# NDUFA4 (Uncharacterized protein), Canis lupus [A0A5F4C9C9]

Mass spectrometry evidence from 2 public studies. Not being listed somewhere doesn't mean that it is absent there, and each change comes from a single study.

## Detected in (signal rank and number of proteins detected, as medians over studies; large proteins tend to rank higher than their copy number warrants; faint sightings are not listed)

  endothelial colony-forming cells  rank 880 of 7200 (1 study)

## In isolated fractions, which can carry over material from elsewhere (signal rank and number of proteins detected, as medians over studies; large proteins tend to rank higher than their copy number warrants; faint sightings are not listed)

  jejunum, mucus  rank 340 of 3500 (1 study)
  duodenum, mucus  rank 360 of 3300 (1 study)
  ileum, mucus  rank 580 of 3100 (1 study)